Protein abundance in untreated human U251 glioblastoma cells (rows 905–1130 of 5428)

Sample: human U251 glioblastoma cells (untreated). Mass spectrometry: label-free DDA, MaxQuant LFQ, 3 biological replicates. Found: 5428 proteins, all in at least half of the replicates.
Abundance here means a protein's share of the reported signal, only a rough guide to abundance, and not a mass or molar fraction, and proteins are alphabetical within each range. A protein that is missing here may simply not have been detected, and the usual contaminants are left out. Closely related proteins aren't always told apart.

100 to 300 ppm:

| gene | protein id | description |
| --- | --- | --- |
| ACIN1 | Q9UKV3 | Apoptotic chromatin condensation inducer in the nucleus |
| ACO1 | P21399 | Cytoplasmic aconitate hydratase |
| ACP1 | P24666 | Low molecular weight phosphotyrosine protein phosphatase |
| ACSL4 | O60488 | Long-chain-fatty-acid--CoA ligase 4 |
| ADAR | P55265 | Double-stranded RNA-specific adenosine deaminase |
| ADSS2 | P30520 | Adenylosuccinate synthetase isozyme 2 |
| AGK | Q53H12 | Acylglycerol kinase, mitochondrial |
| AHSA1 | O95433 | Activator of 90 kDa heat shock protein ATPase homolog 1 |
| AIMP1 | Q12904 | Aminoacyl tRNA synthase complex-interacting multifunctional protein 1 |
| AK4 | P27144 | Adenylate kinase 4, mitochondrial |
| AKR1A1 | P14550 | Aldo-keto reductase family 1 member A1 |
| AKR7A2 | O43488 | Aflatoxin B1 aldehyde reductase member 2 |
| ANP32E | Q9BTT0 | Acidic leucine-rich nuclear phosphoprotein 32 family member E |
| ANXA4 | P09525 | Annexin A4 |
| AP3B1 | O00203 | AP-3 complex subunit beta-1 |
| AP3D1 | O14617 | AP-3 complex subunit delta-1 |
| APRT | P07741 | Adenine phosphoribosyltransferase |
| ARL6IP5 | O75915 | PRA1 family protein 3 |
| ATAD3A | Q9NVI7 | ATPase family AAA domain-containing protein 3A |
| ATP5F1C | P36542 | ATP synthase F(1) complex subunit gamma, mitochondrial |
| ATP6V1E1 | P36543 | V-type proton ATPase subunit E 1 |
| BAZ1B | Q9UIG0 | Tyrosine-protein kinase BAZ1B |
| BZW2 | Q9Y6E2 | eIF5-mimic protein 1 |
| CCAR2 | Q8N163 | Cell cycle and apoptosis regulator protein 2 |
| CDC5L | Q99459 | Cell division cycle 5-like protein |
| CDH2 | P19022 | Cadherin-2 |
| CHCHD3 | Q9NX63 | MICOS complex subunit MIC19 |
| CHMP4B | Q9H444 | Charged multivesicular body protein 4b |
| CLIP1 | P30622 | CAP-Gly domain-containing linker protein 1 |
| CLUH | K7EIG1 | Clustered mitochondria homolog |
| COL12A1 | Q99715 | Collagen alpha-1(XII) chain |
| COMT | P21964 | Catechol O-methyltransferase |
| COPG2 | Q9UBF2 | Coatomer subunit gamma-2 |
| COPS3 | Q9UNS2 | COP9 signalosome complex subunit 3 |
| COPS4 | Q9BT78 | COP9 signalosome complex subunit 4 |
| COX5B | P10606 | Cytochrome c oxidase subunit 5B, mitochondrial |
| CPD | O75976 | Carboxypeptidase D |
| CRK | P46108 | Adapter molecule crk |
| CSNK2A1/CSNK2A3 | P68400 | Casein kinase II subunit alpha |
| CYC1 | P08574 | Cytochrome c1, heme protein, mitochondrial |
| CYFIP1 | Q7L576 | Cytoplasmic FMR1-interacting protein 1 |
| DAZAP1 | Q96EP5 | DAZ-associated protein 1 |
| DDX46 | A0A0C4DG89 | Probable ATP-dependent RNA helicase DDX46 |
| DHX30 | Q7L2E3 | ATP-dependent RNA helicase DHX30 |
| DLAT | P10515 | Dihydrolipoyllysine-residue acetyltransferase component of pyruvate dehydrogenase complex, mitochondrial |
| DLG1 | A0A0C4DFT3 | Disks large homolog 1 |
| DNAJB1 | P25685 | DnaJ homolog subfamily B member 1 |
| DNM1L | O00429 | Dynamin-1-like protein |
| DNMT1 | P26358 | DNA (cytosine-5)-methyltransferase 1 |
| DOCK7 | Q96N67 | Dedicator of cytokinesis protein 7 |
| DYNC1I2 | Q13409 | Cytoplasmic dynein 1 intermediate chain 2 |
| DYNLL1 | P63167 | Dynein light chain 1, cytoplasmic |
| EFEMP1 | Q12805 | EGF-containing fibulin-like extracellular matrix protein 1 |
| EIF1/EIF1B | P41567 | Eukaryotic translation initiation factor 1 |
| EIF2A | Q9BY44 | Eukaryotic translation initiation factor 2A |
| EIF3J | O75822 | Eukaryotic translation initiation factor 3 subunit J |
| EIF4A3 | P38919 | Eukaryotic initiation factor 4A-III |
| EIF4B | P23588 | Eukaryotic translation initiation factor 4B |
| EIF4E | P06730 | Eukaryotic translation initiation factor 4E |
| EIF6 | P56537 | Eukaryotic translation initiation factor 6 |
| ELAC2 | Q9BQ52 | Zinc phosphodiesterase ELAC protein 2 |
| ELOB | Q15370 | Elongin-B |
| EMD | P50402 | Emerin |
| ERP29 | P30040 | Endoplasmic reticulum resident protein 29 |
| ESD | P10768 | S-formylglutathione hydrolase |
| ESYT2 | A0FGR8 | Extended synaptotagmin-2 |
| ETFB | P38117 | Electron transfer flavoprotein subunit beta |
| FAU | P62861 | Ubiquitin-like FUBI-ribosomal protein eS30 fusion protein |
| FDPS | P14324 | Farnesyl pyrophosphate synthase |
| FHL1 | Q13642 | Four and a half LIM domains protein 1 |
| FKBP3 | Q00688 | Peptidyl-prolyl cis-trans isomerase FKBP3 |
| FTO | Q9C0B1 | Alpha-ketoglutarate-dependent dioxygenase FTO |
| GBA1 | P04062 | Lysosomal acid glucosylceramidase |
| GCLM | P48507 | Glutamate--cysteine ligase regulatory subunit |
| GEMIN5 | Q8TEQ6 | Gem-associated protein 5 |
| GLB1 | P16278 | Beta-galactosidase |
| GLG1 | Q92896 | Golgi apparatus protein 1 |
| GNPDA1 | P46926 | Glucosamine-6-phosphate deaminase 1 |
| GNS | P15586 | N-acetylglucosamine-6-sulfatase |
| GPC4 | O75487 | Glypican-4 |
| GRB2 | P62993 | Growth factor receptor-bound protein 2 |
| GRSF1 | Q12849 | G-rich sequence factor 1 |
| GTF2I | P78347 | General transcription factor II-I |
| HCFC1 | P51610 | Host cell factor 1 |
| HEATR1 | Q9H583 | HEAT repeat-containing protein 1 |
| HLA-C | P10321 | HLA class I histocompatibility antigen, C alpha chain |
| HNRNPH3 | P31942 | Heterogeneous nuclear ribonucleoprotein H3 |
| HPCAL1 | P37235 | Hippocalcin-like protein 1 |
| HSD17B12 | Q53GQ0 | Very-long-chain 3-oxoacyl-CoA reductase |
| IDH3B | O43837 | Isocitrate dehydrogenase [NAD] subunit beta, mitochondrial |
| IFI16 | Q16666 | Gamma-interferon-inducible protein 16 |
| IGF2BP2 | Q9Y6M1 | Insulin-like growth factor 2 mRNA-binding protein 2 |
| ITPA | Q9BY32 | Inosine triphosphate pyrophosphatase |
| ITPR3 | Q14573 | Inositol 1,4,5-trisphosphate-gated calcium channel ITPR3 |
| KCTD12 | Q96CX2 | BTB/POZ domain-containing protein KCTD12 |
| KHDRBS1 | Q07666 | KH domain-containing, RNA-binding, signal transduction-associated protein 1 |
| KLC2 | Q9H0B6 | Kinesin light chain 2 |
| LACTB | P83111 | Serine beta-lactamase-like protein LACTB, mitochondrial |
| LAMP1 | P11279 | Lysosome-associated membrane glycoprotein 1 |
| LETM1 | O95202 | Mitochondrial proton/calcium exchanger protein |
| LIMA1 | Q9UHB6 | LIM domain and actin-binding protein 1 |
| LRRC47 | Q8N1G4 | Leucine-rich repeat-containing protein 47 |
| MAP2K2 | P36507 | Dual specificity mitogen-activated protein kinase kinase 2 |
| MAPK1 | P28482 | Mitogen-activated protein kinase 1 |
| MCCC2 | Q9HCC0 | Methylcrotonoyl-CoA carboxylase beta chain, mitochondrial |
| MRC2 | Q9UBG0 | C-type mannose receptor 2 |
| MSH6 | P52701 | DNA mismatch repair protein Msh6 |
| MT-CO2 | P00403 | Cytochrome c oxidase subunit 2 |
| MTREX | P42285 | Exosome RNA helicase MTR4 |
| MYDGF | Q969H8 | Myeloid-derived growth factor |
| MYO18A | Q92614 | Unconventional myosin-XVIIIa |
| NAA15 | Q9BXJ9 | N-alpha-acetyltransferase 15, NatA auxiliary subunit |
| NAE1 | Q13564 | NEDD8-activating enzyme E1 regulatory subunit |
| NCAPG | Q9BPX3 | Condensin complex subunit 3 |
| NCKAP1 | Q9Y2A7 | Nck-associated protein 1 |
| NNMT | P40261 | Nicotinamide N-methyltransferase |
| NOP58 | Q9Y2X3 | Nucleolar protein 58 |
| NRDC | O43847 | Nardilysin |
| NUDT21 | O43809 | Cleavage and polyadenylation specificity factor subunit 5 |
| NUDT5 | Q9UKK9 | ADP-sugar pyrophosphatase |
| NUP214 | P35658 | Nuclear pore complex protein Nup214 |
| P4HA2 | O15460 | Prolyl 4-hydroxylase subunit alpha-2 |
| PAFAH1B2 | P68402 | Platelet-activating factor acetylhydrolase IB subunit alpha2 |
| PALLD | Q8WX93 | Palladin |
| PARP14 | Q460N5 | Protein mono-ADP-ribosyltransferase PARP14 |
| PCYT1A | P49585 | Choline-phosphate cytidylyltransferase A |
| PDLIM4 | P50479 | PDZ and LIM domain protein 4 |
| PDLIM5 | Q96HC4 | PDZ and LIM domain protein 5 |
| PFDN5 | Q99471 | Prefoldin subunit 5 |
| PFDN6 | O15212 | Prefoldin subunit 6 |
| PGM2L1 | Q6PCE3 | Glucose 1,6-bisphosphate synthase |
| PGM3 | O95394 | Phosphoacetylglucosamine mutase |
| PHPT1 | Q9NRX4 | 14 kDa phosphohistidine phosphatase |
| PICALM | Q13492 | Phosphatidylinositol-binding clathrin assembly protein |
| PITRM1 | Q5JRX3 | Presequence protease, mitochondrial |
| PLAA | Q9Y263 | Phospholipase A-2-activating protein |
| PON2 | Q15165 | Serum paraoxonase/arylesterase 2 |
| POR | P16435 | NADPH--cytochrome P450 reductase |
| PPAT | Q06203 | Amidophosphoribosyltransferase |
| PPP6R3 | Q5H9R7 | Serine/threonine-protein phosphatase 6 regulatory subunit 3 |
| PRCP | P42785 | Lysosomal Pro-X carboxypeptidase |
| PRRC2C | Q9Y520 | Protein PRRC2C |
| PSIP1 | O75475 | PC4 and SFRS1-interacting protein |
| PSMB3 | P49720 | Proteasome subunit beta type-3 |
| PSMB4 | P28070 | Proteasome subunit beta type-4 |
| PSMB7 | Q99436 | Proteasome subunit beta type-7 |
| PSMD4 | P55036 | 26S proteasome non-ATPase regulatory subunit 4 |
| PSMD5 | Q16401 | 26S proteasome non-ATPase regulatory subunit 5 |
| PSPH | P78330 | Phosphoserine phosphatase |
| PTMA | P06454 | Prothymosin alpha |
| PTPA | Q15257 | Serine/threonine-protein phosphatase 2A activator |
| PYGL | P06737 | Glycogen phosphorylase, liver form |
| QKI | Q96PU8 | KH domain-containing RNA-binding protein QKI |
| RAB32 | Q13637 | Ras-related protein Rab-32 |
| RALY | Q9UKM9 | RNA-binding protein Raly |
| RBM39 | Q14498 | RNA-binding protein 39 |
| RPL34 | P49207 | Large ribosomal subunit protein eL34 |
| RPL35 | P42766 | Large ribosomal subunit protein uL29 |
| RPL36 | Q9Y3U8 | Large ribosomal subunit protein eL36 |
| RPS26/RPS26P11 | P62854 | Small ribosomal subunit protein eS26 |
| RPS29 | P62273 | Small ribosomal subunit protein uS14 |
| S100A13 | Q99584 | Protein S100-A13 |
| SAE1 | Q9UBE0 | SUMO-activating enzyme subunit 1 |
| SARNP | P82979 | SAP domain-containing ribonucleoprotein |
| SCAMP3 | O14828 | Secretory carrier-associated membrane protein 3 |
| SCP2 | P22307 | Sterol carrier protein 2 |
| SDCBP | O00560 | Syntenin-1 |
| SEC13 | P55735 | Protein SEC13 homolog |
| SEC23B | Q15437 | Protein transport protein Sec23B |
| SEC24C | P53992 | Protein transport protein Sec24C |
| SEC31A | O94979 | Protein transport protein Sec31A |
| SF1 | Q15637 | Splicing factor 1 |
| SF3A3 | Q12874 | Splicing factor 3A subunit 3 |
| SH3GLB1 | Q9Y371 | Endophilin-B1 |
| SLC25A11 | Q02978 | Mitochondrial 2-oxoglutarate/malate carrier protein |
| SLC2A1 | P11166 | Solute carrier family 2, facilitated glucose transporter member 1 |
| SLIRP | Q9GZT3 | SRA stem-loop-interacting RNA-binding protein, mitochondrial |
| SNRPA | P09012 | U1 small nuclear ribonucleoprotein A |
| SNRPA1 | P09661 | U2 small nuclear ribonucleoprotein A' |
| SNRPD2 | P62316 | Small nuclear ribonucleoprotein Sm D2 |
| SNRPD3 | P62318 | Small nuclear ribonucleoprotein Sm D3 |
| SNX1 | Q13596 | Sorting nexin-1 |
| SNX3 | O60493 | Sorting nexin-3 |
| SPAG9 | O60271 | C-Jun-amino-terminal kinase-interacting protein 4 |
| SRP14 | P37108 | Signal recognition particle 14 kDa protein |
| SRP9 | P49458 | Signal recognition particle 9 kDa protein |
| SRRM2 | Q9UQ35 | Serine/arginine repetitive matrix protein 2 |
| SRSF2 | Q01130 | Serine/arginine-rich splicing factor 2 |
| SSR4 | P51571 | Translocon-associated protein subunit delta |
| STOML2 | Q9UJZ1 | Stomatin-like protein 2, mitochondrial |
| STT3A | P46977 | Dolichyl-diphosphooligosaccharide--protein glycosyltransferase subunit STT3A |
| SUCLG2 | Q96I99 | Succinate--CoA ligase [GDP-forming] subunit beta, mitochondrial |
| SURF4 | O15260 | Surfeit locus protein 4 |
| TAOK1 | Q7L7X3 | Serine/threonine-protein kinase TAO1 |
| TARDBP | Q13148 | TAR DNA-binding protein 43 |
| TBCB | Q99426 | Tubulin-folding cofactor B |
| TBCD | Q9BTW9 | Tubulin-specific chaperone D |
| TCOF1 | Q13428 | Treacle protein |
| THOP1 | P52888 | Thimet oligopeptidase |
| TLN2 | Q9Y4G6 | Talin-2 |
| TM9SF2 | Q99805 | Transmembrane 9 superfamily member 2 |
| TMED10 | P49755 | Transmembrane emp24 domain-containing protein 10 |
| TMEM245 | Q9H330 | Transmembrane protein 245 |
| TMOD3 | Q9NYL9 | Tropomodulin-3 |
| TMX1 | Q9H3N1 | Thioredoxin-related transmembrane protein 1 |
| TNKS1BP1 | Q9C0C2 | 182 kDa tankyrase-1-binding protein |
| TOP2A | P11388 | DNA topoisomerase 2-alpha |
| TOP2B | Q02880 | DNA topoisomerase 2-beta |
| TPP1 | O14773 | Tripeptidyl-peptidase 1 |
| TXLNA | P40222 | Alpha-taxilin |
| TXNDC12 | O95881 | Thioredoxin domain-containing protein 12 |
| TXNL1 | O43396 | Thioredoxin-like protein 1 |
| UBA3 | Q8TBC4 | NEDD8-activating enzyme E1 catalytic subunit |
| UBE2I | P63279 | SUMO-conjugating enzyme UBC9 |
| UBE2K | P61086 | Ubiquitin-conjugating enzyme E2 K |
| UBE2O | Q9C0C9 | (E3-independent) E2 ubiquitin-conjugating enzyme |
| UBXN1 | Q04323 | UBX domain-containing protein 1 |
| UGDH | O60701 | UDP-glucose 6-dehydrogenase |
| UGP2 | Q16851 | UTP--glucose-1-phosphate uridylyltransferase |
| UQCRFS1/UQCRFS1P1 | P47985 | Cytochrome b-c1 complex subunit Rieske, mitochondrial |
| UROD | P06132 | Uroporphyrinogen decarboxylase |
| USP7 | Q93009 | Ubiquitin carboxyl-terminal hydrolase 7 |
| VBP1 | P61758 | Prefoldin subunit 3 |
| VLDLR | P98155 | Very low-density lipoprotein receptor |
| VPS13C | Q709C8 | Intermembrane lipid transfer protein VPS13C |
| WARS1 | P23381 | Tryptophan--tRNA ligase, cytoplasmic |